== Gallus gallus plectin isoform X1 (XP_040551957.2) ==

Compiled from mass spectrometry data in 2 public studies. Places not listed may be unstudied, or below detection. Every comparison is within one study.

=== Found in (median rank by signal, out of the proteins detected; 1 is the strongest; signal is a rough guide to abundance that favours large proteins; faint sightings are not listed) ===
• DF-1 cells (Gallus gallus with Infectious bursal disease virus) | no. 24 of 2900 (1 study)
• DF-1 cells | no. 27 of 2800 (1 study)
• upper beak epithelium | no. 580 of 1500 (1 study)
• egg tooth | no. 730 of 1400 (1 study)